== Cavia porcellus NDUFC1, Uncharacterized protein [A0A286XFM7] ==

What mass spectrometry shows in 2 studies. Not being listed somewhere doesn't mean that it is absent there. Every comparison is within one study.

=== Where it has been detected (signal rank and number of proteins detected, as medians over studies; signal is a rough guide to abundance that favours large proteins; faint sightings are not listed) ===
• retina: rank 2600 of 6600 (1 study)
• sclera: rank 3800 of 6100 (1 study)
• choroid: rank 4100 of 6700 (1 study)

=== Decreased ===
• aortic constriction plus isoproterenol heart failure vs sham control, in left ventricle free wall of guinea pig hearts: 1.6x (n=4)